# Pantothenate transporter liz1 (liz1), Schizosaccharomyces pombe

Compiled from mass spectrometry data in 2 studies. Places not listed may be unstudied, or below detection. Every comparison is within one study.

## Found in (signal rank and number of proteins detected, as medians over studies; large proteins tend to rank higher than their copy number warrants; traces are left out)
- cultured cells	no. 2300 of 3600 (1 study)

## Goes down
- Schizosaccharomyces pombe whole-cell lysates | phosphate-free medium for 12 h vs before starvation | 1.9×
- Schizosaccharomyces pombe whole-cell lysates | phosphate-free medium for 24 h vs before starvation | 2.7×